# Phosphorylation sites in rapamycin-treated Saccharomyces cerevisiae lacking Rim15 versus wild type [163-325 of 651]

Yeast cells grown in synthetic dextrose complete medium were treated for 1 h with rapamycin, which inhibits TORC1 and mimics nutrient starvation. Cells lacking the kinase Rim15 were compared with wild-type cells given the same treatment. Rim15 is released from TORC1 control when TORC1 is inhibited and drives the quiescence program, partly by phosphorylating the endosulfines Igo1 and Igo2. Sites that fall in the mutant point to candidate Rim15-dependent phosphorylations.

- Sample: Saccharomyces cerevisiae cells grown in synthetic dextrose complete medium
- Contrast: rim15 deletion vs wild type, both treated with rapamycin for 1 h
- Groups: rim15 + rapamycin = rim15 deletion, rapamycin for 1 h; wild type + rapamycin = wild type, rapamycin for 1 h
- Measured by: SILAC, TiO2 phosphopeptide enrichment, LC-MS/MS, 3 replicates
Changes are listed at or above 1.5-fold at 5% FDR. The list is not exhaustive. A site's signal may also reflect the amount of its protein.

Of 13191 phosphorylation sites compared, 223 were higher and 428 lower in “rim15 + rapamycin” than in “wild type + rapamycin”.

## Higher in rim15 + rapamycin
- RLI1 S349 [Q03195] [2.9x, 3/3 agree, q=0.05]
- DED1 S572 [P06634] [2.9x, 3/3 agree, q=0.05]
- TOR2 S2013 [P32600] [2.9x, 3/3 agree, q=0.05]
- AIM21 S625 [P40563] [2.9x, 3/3 agree, q=0.05]
- YGR126W T93 [P53274] [2.8x, 3/3 agree, q=0.05]
- VSB1 S832 [P53273] [2.8x, 3/3 agree, q=0.05]
- FAR8 S163 [Q05040] [2.8x, 3/3 agree, q=0.05]
- SYF2 S61 [P53277] [2.8x, 3/3 agree, q=0.05]
- CHS5 S338 [Q12114] [2.8x, 3/3 agree, q=0.05]
- SLA2 T294 [P33338] [2.8x, 3/3 agree, q=0.05]
- DED1 S543 [P06634] [2.7x, 3/3 agree, q=0.05]
- CNM67 S72 [P53865] [2.7x, 3/3 agree, q=0.05]
- GIP3 S260 [Q03016] [2.7x, 3/3 agree, q=0.05]
- NUP192 S379 [P47054] [2.7x, 3/3 agree, q=0.05]
- MCM7 T811 [P38132] [2.7x, 3/3 agree, q=0.05]
- MTC4 T282 [P38335] [2.7x, 3/3 agree, q=0.05]
- TCB3 S97 [Q03640] [2.7x, 3/3 agree, q=0.05]
- VPS9 S375 [P54787] [2.7x, 3/3 agree, q=0.05]
- TIF4631 S512 [P39935] [2.6x, 3/3 agree, q=0.05]
- GIN4 S689 [Q12263] [2.6x, 3/3 agree, q=0.05]
- PRM5 S282 [P40476] [2.6x, 3/3 agree, q=0.05]
- SUI2 S52 [P20459] [2.6x, 3/3 agree, q=0.05]
- IQG1 S268 [Q12280] [2.6x, 3/3 agree, q=0.05]
- CKI1 S45 [P20485] [2.6x, 3/3 agree, q=0.05]
- QDR3 S54 [P38227] [2.6x, 3/3 agree, q=0.05]
- STE5 S577 [P32917] [2.6x, 3/3 agree, q=0.05]
- TAF4 S80 [P50105] [2.6x, 3/3 agree, q=0.05]
- EFR3 S725 [Q03653] [2.6x, 3/3 agree, q=0.05]
- CDC24 T805 [P11433] [2.6x, 3/3 agree, q=0.05]
- NUP2 S20 [P32499] [2.6x, 3/3 agree, q=0.05]
- STU1 S497 [P38198] [2.6x, 3/3 agree, q=0.05]
- PAL1 S26 [Q05518] [2.6x, 3/3 agree, q=0.05]
- LAM6 S597 [Q08001] [2.6x, 3/3 agree, q=0.05]
- HYP2 S74 [P23301] [2.5x, 3/3 agree, q=0.05]
- HOB2 T1733 [Q06116] [2.5x, 3/3 agree, q=0.05]
- STT4 T470 [P37297] [2.5x, 3/3 agree, q=0.05]
- PEP12 S23 [P32854] [2.5x, 3/3 agree, q=0.05]
- SSK1 S380 [Q07084] [2.5x, 3/3 agree, q=0.05]
- PAB1 S249 [P04147] [2.5x, 3/3 agree, q=0.05]
- TOF2 S397 [Q02208] [2.5x, 3/3 agree, q=0.05]
- DED1 S539 [P06634] [2.5x, 3/3 agree, q=0.05]
- SEC31 S1053 [P38968] [2.5x, 3/3 agree, q=0.05]
- KAR2 S574 [P16474] [2.4x, 3/3 agree, q=0.05]
- CHO2 S582 [P05374] [2.4x, 3/3 agree, q=0.05]
- SIN3 S316 [P22579] [2.4x, 3/3 agree, q=0.05]
- LSP1 T233 [Q12230] [2.4x, 3/3 agree, q=0.05]
- AIM21 S167 [P40563] [2.4x, 3/3 agree, q=0.05]
- VPS72 S502 [Q03388] [2.4x, 3/3 agree, q=0.05]
- GIP3 T258 [Q03016] [2.4x, 3/3 agree, q=0.05]
- DED1 S576 [P06634] [2.4x, 3/3 agree, q=0.05]
- YVC1 S3 [Q12324] [2.4x, 3/3 agree, q=0.05]
- AVT1 S64 [P47082] [2.4x, 3/3 agree, q=0.05]
- CAB3 S275 [P36076] [2.3x, 3/3 agree, q=0.05]
- PIK1 S236 [P39104] [2.3x, 3/3 agree, q=0.05]
- SAS4 S407 [Q04003] [2.3x, 3/3 agree, q=0.05]
- PIK1 S232 [P39104] [2.3x, 3/3 agree, q=0.05]
- HAL5 S63 [P38970] [2.3x, 3/3 agree, q=0.05]
- RRB1 S5 [Q04225] [2.3x, 3/3 agree, q=0.05]
- CLA4 S370 [P48562] [2.3x, 3/3 agree, q=0.05]
- MOT1 S247 [P32333] [2.3x, 3/3 agree, q=0.05]
- CYR1 S28 [P08678] [2.3x, 3/3 agree, q=0.05]
- TRS120 S358 [Q04183] [2.3x, 3/3 agree, q=0.05]
- YPQ2 S294 [Q06328] [2.3x, 3/3 agree, q=0.05]
- HER1 S277 [Q12276] [2.3x, 3/3 agree, q=0.05]
- AXL2 S676 [P38928] [2.3x, 3/3 agree, q=0.05]
- SEC9 S79 [P40357] [2.3x, 3/3 agree, q=0.05]
- RSC2 S619 [Q06488] [2.2x, 3/3 agree, q=0.05]
- CHS5 S312 [Q12114] [2.2x, 3/3 agree, q=0.05]
- PWP1 S131 [P21304] [2.2x, 3/3 agree, q=0.05]
- SEC9 T193 [P40357] [2.2x, 3/3 agree, q=0.05]
- UBP7 S193 [P40453] [2.2x, 3/3 agree, q=0.05]
- EAF7 S200 [P53911] [2.2x, 3/3 agree, q=0.05]
- CAF4 S403 [P36130] [2.2x, 3/3 agree, q=0.05]
- FAR8 S167 [Q05040] [2.2x, 3/3 agree, q=0.05]
- AVT1 S71 [P47082] [2.2x, 3/3 agree, q=0.05]
- TPO3 T50 [Q06451] [2.2x, 3/3 agree, q=0.05]
- VPS27 S157 [P40343] [2.2x, 3/3 agree, q=0.05]
- AGE1 S463 [Q04412] [2.2x, 3/3 agree, q=0.05]
- VPS74 S14 [Q06385] [2.2x, 3/3 agree, q=0.05]
- VTC5 S316 [P38966] [2.2x, 3/3 agree, q=0.05]
- SIS2 S56 [P36024] [2.2x, 3/3 agree, q=0.05]

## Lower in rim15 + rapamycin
- MRC1 S184 [P25588] [4.6x, 3/3 agree, q=0.05]
- MEP2 T492 [P41948] [4.6x, 3/3 agree, q=0.05]
- GIS1 S734 [Q03833] [4.6x, 3/3 agree, q=0.05]
- SFG1 S189 [Q12507] [4.6x, 3/3 agree, q=0.05]
- DAL80 S4 [P26343] [4.5x, 2/2 agree, q=0.05]
- VAC7 S494 [P53950] [4.5x, 3/3 agree, q=0.05]
- TOF2 S366 [Q02208] [4.5x, 3/3 agree, q=0.05]
- SFG1 T28 [Q12507] [4.5x, 3/3 agree, q=0.05]
- MCM4 S52 [P30665] [4.4x, 3/3 agree, q=0.05]
- EDC1 S117 [P53080] [4.4x, 3/3 agree, q=0.05]
- APC1 S285 [P53886] [4.4x, 3/3 agree, q=0.05]
- HSP12 S97 [P22943] [4.4x, 3/3 agree, q=0.05]
- NEW1 S1181 [Q08972] [4.3x, 3/3 agree, q=0.05]
- PET10 S179 [P36139] [4.3x, 3/3 agree, q=0.05]
- PTR2 Y601 [P32901] [4.3x, 3/3 agree, q=0.05]
- CAF120 S5 [P53836] [4.3x, 3/3 agree, q=0.05]
- SEG1 S923 [Q04279] [4.3x, 3/3 agree, q=0.05]
- GIP2 S213 [P40036] [4.2x, 3/3 agree, q=0.05]
- SHE3 S348 [P38272] [4.2x, 3/3 agree, q=0.05]
- MEP2 S491 [P41948] [4.2x, 3/3 agree, q=0.05]
- FUN19 S211 [P28003] [4.2x, 3/3 agree, q=0.05]
- GYP1 S107 [Q08484] [4.2x, 3/3 agree, q=0.05]
- LRE1 T110 [P25579] [4.2x, 3/3 agree, q=0.05]
- TSL1 S56 [P38427] [4.1x, 3/3 agree, q=0.05]
- SBE22 S180 [P38814] [4.1x, 3/3 agree, q=0.05]
- UIP4 S185 [Q08926] [4.1x, 3/3 agree, q=0.05]
- AIM44 S368 [Q99299] [4.1x, 3/3 agree, q=0.05]
- UTP11 T147 [P34247] [4x, 3/3 agree, q=0.05]
- AFR1 S79 [P33304] [4x, 3/3 agree, q=0.05]
- UIP4 S189 [Q08926] [4x, 3/3 agree, q=0.05]
- SAC3 S1293 [P46674] [4x, 3/3 agree, q=0.05]
- NUP60 S473 [P39705] [4x, 3/3 agree, q=0.05]
- TSL1 S73 [P38427] [4x, 3/3 agree, q=0.05]
- SRS2 T935 [P12954] [3.9x, 3/3 agree, q=0.05]
- RPI1 S20 [P23250] [3.9x, 3/3 agree, q=0.05]
- SBE22 T183 [P38814] [3.8x, 3/3 agree, q=0.05]
- MEP2 T495 [P41948] [3.8x, 3/3 agree, q=0.05]
- ICS2 S30 [P38284] [3.8x, 3/3 agree, q=0.05]
- NPL3 S349 [Q01560] [3.8x, 3/3 agree, q=0.05]
- YBR138C S198 [P38277] [3.8x, 3/3 agree, q=0.05]
- TSL1 S155 [P38427] [3.8x, 3/3 agree, q=0.05]
- CUE5 T364 [Q08412] [3.8x, 3/3 agree, q=0.05]
- ROX1 S176 [P25042] [3.7x, 3/3 agree, q=0.05]
- YOL036W S535 [Q08206] [3.7x, 3/3 agree, q=0.05]
- YJL163C S64 [P46996] [3.7x, 3/3 agree, q=0.05]
- STE2 S398 [D6VTK4] [3.7x, 3/3 agree, q=0.05]
- GTS1 T249 [P40956] [3.7x, 3/3 agree, q=0.05]
- GSY2 S655 [P27472] [3.7x, 3/3 agree, q=0.05]
- RPI1 S17 [P23250] [3.7x, 3/3 agree, q=0.05]
- MSN4 T142 [P33749] [3.7x, 3/3 agree, q=0.05]
- DUR3 S718 [P33413] [3.7x, 3/3 agree, q=0.05]
- SPT2 S193 [P06843] [3.7x, 3/3 agree, q=0.05]
- HBT1 S959 [Q07653] [3.7x, 3/3 agree, q=0.05]
- GNP1 S15 [P48813] [3.6x, 3/3 agree, q=0.05]
- UIP4 S205 [Q08926] [3.6x, 3/3 agree, q=0.05]
- NUP53 T228 [Q03790] [3.6x, 3/3 agree, q=0.05]
- NUP60 S70 [P39705] [3.6x, 3/3 agree, q=0.05]
- HSP12 S73 [P22943] [3.6x, 3/3 agree, q=0.05]
- SEC16 S660 [P48415] [3.6x, 3/3 agree, q=0.05]
- DSF2 S249 [P38213] [3.6x, 3/3 agree, q=0.05]
- YBR225W S156 [P38321] [3.6x, 3/3 agree, q=0.05]
- LYS21 T410 [Q12122] [3.6x, 3/3 agree, q=0.05]
- UGA4 T19 [P32837] [3.6x, 3/3 agree, q=0.05]
- HBT1 S1036 [Q07653] [3.6x, 3/3 agree, q=0.05]
- SHS1 S460 [Q07657] [3.5x, 3/3 agree, q=0.05]
- PKH2 S686 [Q12236] [3.5x, 3/3 agree, q=0.05]
- MSA2 T5 [P36157] [3.5x, 3/3 agree, q=0.05]
- BDF2 S271 [Q07442] [3.5x, 3/3 agree, q=0.05]
- ATG45 S107 [P40543] [3.5x, 3/3 agree, q=0.05]
- TEC1 T273 [P18412] [3.5x, 3/3 agree, q=0.05]
- PUF3 S86 [Q07807] [3.5x, 3/3 agree, q=0.05]
- SYH1 S347 [Q02875] [3.5x, 3/3 agree, q=0.05]
- MSN4 S9 [P33749] [3.5x, 3/3 agree, q=0.05]
- YGR130C S347 [P53278] [3.4x, 3/3 agree, q=0.05]
- MCM4 S56 [P30665] [3.4x, 3/3 agree, q=0.05]
- GNP1 S16 [P48813] [3.4x, 3/3 agree, q=0.05]
- YOR296W S235 [Q08748] [3.4x, 3/3 agree, q=0.05]
- PTR2 T598 [P32901] [3.4x, 3/3 agree, q=0.05]
- PSD1 S253 [P39006] [3.4x, 3/3 agree, q=0.05]
- DUR3 S715 [P33413] [3.4x, 3/3 agree, q=0.05]
- NUP2 S284 [P32499] [3.4x, 3/3 agree, q=0.05]
- GDS1 S423 [P41913] [3.4x, 3/3 agree, q=0.05]